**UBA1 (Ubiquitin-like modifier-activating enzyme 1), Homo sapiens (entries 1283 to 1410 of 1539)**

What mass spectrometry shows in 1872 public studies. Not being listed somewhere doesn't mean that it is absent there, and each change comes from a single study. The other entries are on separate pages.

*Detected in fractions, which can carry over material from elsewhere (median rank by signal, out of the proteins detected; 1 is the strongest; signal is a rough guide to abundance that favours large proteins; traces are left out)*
mesenchymal stromal cells, extracellular vesicles [#580 of 2200 (1 study)]
K562 cells, lysosomes [#770 of 3700 (1 study)]
U2OS cells, mitochondria [#590 of 2100 (1 study)]
IMR-90 cells, insoluble fraction [#1100 of 7300 (1 study)]
HEK293F cells, sucrose cushion pellet [#600 of 2000 (1 study)]
SK-N-BE(2)-C cells, plasma membrane [#940 of 4900 (1 study)]
stem cells from human exfoliated deciduous teeth, culture medium [#620 of 2100 (1 study)]
NLF cells, plasma membrane [#880 of 4300 (1 study)]
HEK293T cells, mitochondria [#710 of 2800 (1 study)]
U2OS cells, nucleus [#790 of 3100 (1 study)]
blood plasma, depleted of abundant proteins [#790 of 3000 (3 studies, 220 to 1200)]
P493-6 cells, membranes [#780 of 2700 (1 study)]
HEK293F cells, microsomes [#900 of 3500 (1 study)]
SH-SY5Y cells, plasma membrane [#1000 of 4600 (1 study)]
liver, low-speed pellet [#920 of 3600 (1 study)]
liver, microsomes [#950 of 3800 (1 study)]
A549 cells, late endosomes (Homo sapiens with Influenza A virus) [#1400 of 7200 (1 study)]
BEAS-2B cells, nucleus [#1000 of 3600 (1 study)]
glioblastoma cells, mitochondria-associated membranes [#1600 of 7500 (1 study)]
A549 cells, early endosomes (Homo sapiens with Influenza A virus) [#1500 of 7400 (1 study)]
IMR-5 cells, plasma membrane [#1200 of 4500 (1 study)]

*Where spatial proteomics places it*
cytosol [U2OS cells, NCI-H1975 cells, NCI-H2009 cells, HFFF2 cells, HEK293 cells, SGBS adipocytes, SGBS preadipocytes, iNeurons, HaCaT cells, iPSC-CMs, CFBE41o- cells, A549 cells]
cytoplasm [MRC-5 cells, fibroblasts]

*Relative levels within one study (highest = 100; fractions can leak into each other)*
fractions of HEK293 cells: cytosol 100, whole 53, plasma membrane 35, crude membranes 12
HCC1954 cells 100, SK-BR-3 cells 87, LCC2 cells 85, MCF7 cells 79, down to HCC1187 cells 56
MDA-MB-157 cells 100, T47D cells 83, SUM149PT cells 74, MCF7 cells 66, down to HCC38 cells 44
RKO cells 100, HT-29 cells 83, induced pluripotent stem cells 51
TOM-1 cells cell surface 100, SUP-B15 cells cell surface 95, REH cells cell surface 46, RS4;11 cells cell surface 45, down to KOPN-8 cells cell surface 24
U-937 cells 100, SET-2 cells 97, SD-1 cells 93, Mono-Mac-6 cells 92, down to THP-1 cells 32
COR-L24 cells 100, TT cells 49, KYSE-270 cells 44, SU.86.86 cells 25
MIA PaCa-2 cells 100, Hs 766T cells 62, PL45 cells 35, AsPC-1 cells 29
fractions of trophectoderm stem cells: whole 100, extracellular vesicles 74, nanovesicles 2
HEK293T cells 100, Jurkat cells 88, SK-N-AS cells 52, CAL-33 cells 42
HuH-1 cells 100, SNU-387 cells 98, Huh7 cells 71, PLC/PRF/5 cells 69, down to Hep3B cells 36
NCI-H1975 cells 100, MCF7 cells 94, Jurkat cells 85, A431 cells 81, down to LPS141 cells 41
MM.1S cells extracellular vesicles 100, H929 cells extracellular vesicles 90, U266 cells extracellular vesicles 39
Panc 10.05 cells 100, MIA PaCa-2 cells 89, SW1990 cells 82, AsPC-1 cells 74, down to HPAC cells 45
HuH-1 cells 100, SNU-387 cells 97, Huh7 cells 71, PLC/PRF/5 cells 68, down to Hep3B cells 36
PANC-1 cells 100, PANC-1 and stellate cell co-culture 98, pancreatic stellate cells 36
OVSAHO cells 100, IGROV1 cells 63, ES-2 cells 48, SK-OV-3 cells 44, down to NIH:OVCAR-3 cells 29
red blood cells 100, reticulocytes 52, bone marrow reticulocytes 37
fractions of neural stem cells: cytosol 100, whole 89, nucleus 25
T47D cells mitochondria 100, MDA-MB-231 cells mitochondria 26, MCF-12F cells mitochondria 14
MOLM-16 cells 100, NOMO-1 cells 73, K562 cells 40
fractions of HEK293T cells: whole 100, microsomes 63, SEC61b-positive ER membrane vesicles 37
fractions of aorta: anion exchange late peak 100, whole extract 57, heparin cation exchange peak 15
fractions of MDA-MB-231 cells: small extracellular vesicles 100, motile vesicles 50, blebbisomes 49, large extracellular vesicles 46

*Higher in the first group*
PeS-9 (4 µM, 48 h) vs DMSO vehicle — human 22Rv1 prostate cancer cells — 1.7-fold (n=3)
actinomycin D + nutlin-3a vs untreated — human A549 lung carcinoma cells (lysate) — 2.5-fold (n=3)
SARS-CoV-2 infection (24 h) vs mock — human Calu-3 cells — 1.8-fold (n=3)
day 25 vs day 0 of differentiation — human cerebral organoids derived from stem cells — 1.4-fold (n=4)
day 43 vs day 0 of differentiation — human cerebral organoids derived from stem cells — 1.7-fold (n=4)
day 70 vs day 0 of differentiation — human cerebral organoids derived from stem cells — 2.1-fold (n=4)
day 120 vs day 0 of differentiation — human cerebral organoids derived from stem cells — 1.9-fold (n=4)
1% blood spike-in vs no blood — cerebrospinal fluid from human donors — 12-fold (n=4)
subarachnoid hemorrhage vs control — cerebrospinal fluid from human patients — 2-fold (n=4)
cortical organoids (IDMA medium) vs undifferentiated iPSCs — 10-week cortical organoids differentiated from human induced pluripotent stem cells vs human induced pluripotent stem cells (UCLiOO017-A-1 line) — 2.8-fold (n=3)
cortical organoids (BrainPhys medium) vs undifferentiated iPSCs — 10-week cortical organoids differentiated from human induced pluripotent stem cells vs human induced pluripotent stem cells (UCLiOO017-A-1 line) — 2-fold (n=3)
embryoid body differentiation vs undifferentiated stem cells — embryoid bodies differentiated from human H9 embryonic stem cells vs human H9 embryonic stem cells — 1.3-fold (n=3)
heat shock vs control — crude chromatin fraction of human HEK293 cells — 3.8-fold (n=3)
heat shock followed by recovery vs control — crude chromatin fraction of human HEK293 cells — 3.4-fold (n=3)
MRPS31 knockout vs wild type — human HEK293 cells — 1.6-fold (n=4)
COX6B1 knockout vs wild type — human HEK293 cells — 1.6-fold (n=3)
MG132 vs DMSO in cysteine-free medium — human HEK293T cells — 1.9-fold (n=4)
day 7 vs day 0 of differentiation — human imBMEP-A immortalized bone marrow erythroid progenitor cells — 1.6-fold (n=8)
Ngn2-induced neurons (18 days) vs hiPSCs — human hiPSC-derived Ngn2-induced neurons vs human hiPSCs — 2-fold (n=2)
day 2 vs day 0 of neuronal differentiation — H9 human embryonic stem cells differentiating into induced neurons by NGN2 induction — 1.4-fold (n=2)
day 4 vs day 0 of neuronal differentiation — H9 human embryonic stem cells differentiating into induced neurons by NGN2 induction — 1.6-fold (n=2)
day 6 vs day 0 of neuronal differentiation — H9 human embryonic stem cells differentiating into induced neurons by NGN2 induction — 1.8-fold (n=2)
day 8 vs day 0 of neuronal differentiation — H9 human embryonic stem cells differentiating into induced neurons by NGN2 induction — 1.8-fold (n=2); this study has 2 more such comparisons
9 days of differentiation vs undifferentiated iPSCs — human iPSC-derived NGN2-induced glial-free excitatory neurons (igNeurons) differentiated from iPSCs — 3-fold (n=3)
day 40 neurons vs undifferentiated iPSCs — human iPSC-derived NGN2-induced glial-free excitatory neurons (igNeurons) differentiated from iPSCs — 2.4-fold (n=3)
day 7 of neuronal induction vs undifferentiated iPSCs — human iPSC-derived cells carrying doxycycline-inducible NGN2, cultured feeder-free — 2.7-fold (n=3)
day 14 of neuronal induction vs undifferentiated iPSCs — human iPSC-derived cells carrying doxycycline-inducible NGN2, cultured feeder-free — 2.4-fold (n=3)
iPSC 201B7 vs parental dermal fibroblasts — human induced pluripotent stem cells 201B7 vs human dermal fibroblasts HDF1388 in culture — 25-fold (n=3)
day 3 of neuronal differentiation vs undifferentiated iPSCs — human KOLF2.1J iPSCs differentiated into neurons in culture — 1.6-fold (n=5)
day 7 of neuronal differentiation vs undifferentiated iPSCs — human KOLF2.1J iPSCs differentiated into neurons in culture — 2.4-fold (n=5)
day 10 of neuronal differentiation vs undifferentiated iPSCs — human KOLF2.1J iPSCs differentiated into neurons in culture — 3.3-fold (n=5)
day 14 of neuronal differentiation vs undifferentiated iPSCs — human KOLF2.1J iPSCs differentiated into neurons in culture — 3.3-fold (n=5); this study has 2 more such comparisons
day 3 vs day 0 of doxycycline-induced NGN3 differentiation — human NGN3-inducible iPSC-derived neurons (NGN3m line) differentiated in culture — 1.6-fold (n=3)
ATP6V1E1 knockdown vs non-targeting control — lysosomes isolated by Lyso-IP from human K562 CRISPRi cells (total lysosomal extract) — 1.5-fold (n=3)
severe alcohol-related hepatitis vs healthy liver — RIPA-insoluble protein fraction of human liver tissue — 2.7-fold (n=11)
severe alcohol-related hepatitis vs alcohol-related cirrhosis — RIPA-insoluble protein fraction of human liver tissue — 2.3-fold (n=11)
day 15 of differentiation vs day 0, wild type — human LUHMES cells differentiated towards neurons in culture — 2.5-fold (n=3)
palbociclib (7 days) vs DMSO — serum-free culture medium of human MDA-MB-231 breast cancer cells — 1.4-fold (n=3)
radioresistant vs parental (radiosensitive) — human MDA-MB-231 triple-negative breast cancer cells — 1.8-fold (n=3)
100 nM crenolanib vs DMSO control — extracellular vesicles secreted by human MOLM-14 acute myeloid leukemia cells — 1.5-fold (n=3)
10 nM crenolanib plus 50 nM HPI-1 vs DMSO control — extracellular vesicles secreted by human MOLM-14 acute myeloid leukemia cells — 1.4-fold (n=3)
3D neurosphere culture vs 2D monolayer culture — iPSC-derived neural stem cells from human donors — 1.5-fold (n=5)
day 21 neural stem cells vs day 0 iPSCs — 3D neural stem cell spheroids derived from human SBAD2 iPSCs by neural induction vs human SBAD2 induced pluripotent stem cells — 1.8-fold (n=5)
5 uM brequinar (7 days) vs DMSO — human PaTu-8902 pancreatic cancer cells — 1.6-fold (n=3)
erythrocytes vs circulating reticulocytes — human erythrocytes isolated from peripheral blood vs human circulating reticulocytes isolated from peripheral blood — 1.9-fold (n=4)
palbociclib alone (enlarged) vs palbociclib plus Torin1 for 6 days — human RPE1 cells arrested in G1 with palbociclib — 1.4-fold (n=3)
periodontitis vs periodontally healthy — whole saliva of adults aged 55-64 years — 1.6-fold (n=15)
8 days vs 0 min of differentiation — human pluripotent stem cells differentiating into cerebral organoids — 1.5-fold (n=4)
H2O2 (5 min) vs untreated — chromatin fraction of human U2OS cells — 1.9-fold (n=4)
H2O2 (20 min) vs untreated — chromatin fraction of human U2OS cells — 1.6-fold (n=4)
etoposide-resistant WERI-ETOR vs parental WERI-RB1 — human WERI-RB1 retinoblastoma cells — 2.1-fold (n=5)

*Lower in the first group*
EBV infection (2 days) vs uninfected — primary B cells isolated from human peripheral blood and cultured — 1.3-fold (n=3)
EBV infection (4 days) vs uninfected — primary B cells isolated from human peripheral blood and cultured — 1.5-fold (n=3)
EBV infection (7 days) vs uninfected — primary B cells isolated from human peripheral blood and cultured — 1.4-fold (n=3)
EBV infection (14 days) vs uninfected — primary B cells isolated from human peripheral blood and cultured — 1.4-fold (n=3)
EBV infection (28 days) vs uninfected — primary B cells isolated from human peripheral blood and cultured — 1.4-fold (n=3)
adipogenic differentiation (14 days) vs undifferentiated — human bone marrow-derived mesenchymal stromal cells expanded in culture — 2-fold (n=5)
L37AY40A mutant anastellin (30 µM, 24 h) vs untreated — conditioned basal media from primary human coronary artery smooth muscle cells — 1.5-fold (n=3)
STM METTL3 inhibitor vs DMSO — cultured human cells — 1.4-fold (n=4)
cerebral amyloid angiopathy vs non-demented controls (Braak 0-3) — frontal cortex tissue homogenates from human donors — 1.8-fold (n=5)
cPDS vs untreated — human HEK293T cells — 1.5-fold (n=5)
MG132 (from 2 h after infection) vs no MG132, in vaccinia virus infection at 12 h — human HFFF-TERT fibroblasts — 1.3-fold (n=3)
Torin2 (24 h) vs DMSO — human HMC3 microglial cells — 1.6-fold (n=3)
aneurysm tissue without thrombus vs control aorta — infrarenal abdominal aorta tissue from human adults — 1.6-fold (n=5)
day 7 of differentiation vs day 0 iPSCs — human Ff-I01 iPSCs differentiated into hepatocyte-like cells in 2D culture — 1.6-fold (n=3)
day 9 of differentiation vs day 0 iPSCs — human Ff-I01 iPSCs differentiated into hepatocyte-like cells in 2D culture — 1.4-fold (n=3)
day 11 of differentiation vs day 0 iPSCs — human Ff-I01 iPSCs differentiated into hepatocyte-like cells in 2D culture — 1.9-fold (n=3)
day 13 of differentiation vs day 0 iPSCs — human Ff-I01 iPSCs differentiated into hepatocyte-like cells in 2D culture — 2.3-fold (n=3); this study has 2 more such comparisons
differentiation day 3 (72 h) vs proliferating myoblasts (day -1) — immortalized human KM155C25 skeletal muscle satellite cells — 1.5-fold (n=3)
differentiation day 4 (96 h) vs proliferating myoblasts (day -1) — immortalized human KM155C25 skeletal muscle satellite cells — 1.7-fold (n=3)
CL1-5 cell line vs CL1-0 cell line — membrane proteins from human lung adenocarcinoma cell lines — 1.9-fold (n=3)
long-term zinc treatment vs untreated — human PC-3 prostate cancer cells — 1.8-fold (n=3)
oxaliplatin vs untreated, both with scramble siRNA — human SW620 colorectal cancer cells — 1.6-fold (n=3)
oxaliplatin vs untreated, both with OGT knockdown — human SW620 colorectal cancer cells — 1.5-fold (n=3)
Sjögren's syndrome dry eye vs healthy subjects — tear fluid collected on Schirmer strips from human adults — 4.7-fold (n=6)
U266 EVs vs MM.1s EVs — extracellular vesicles from human U266 multiple myeloma cells vs extracellular vesicles from human MM.1s multiple myeloma cells — 2.5-fold (n=3)
TBXT-inhibiting DARPin D4 vs control DARPin E3_5, both with non-targeting sgRNA — human UM-Chor1 chordoma cells expressing Cas9 — 1.5-fold (n=3)

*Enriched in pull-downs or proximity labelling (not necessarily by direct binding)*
CLN3-HA pull-down under starvation vs control pull-down — anti-HA immunoprecipitates from human ARPE19 cells with doxycycline-inducible CLN3-HA — 3-fold (n=3)
RP11-433J24.5 microprotein pull-down vs FLAG control — anti-FLAG pull-downs from human cells expressing FLAG-tagged constructs — 2-fold (n=3)
IL-23alpha co-IP vs empty vector, both UV-irradiated — co-immunoprecipitates from transfected human cells — 2.3-fold (n=3)
APEX-KCNK3 pull-down vs YFP or empty-vector control — streptavidin pull-downs of biotinylated proteins from human cells expressing APEX constructs — quantified only in APEX-KCNK3 (n=3)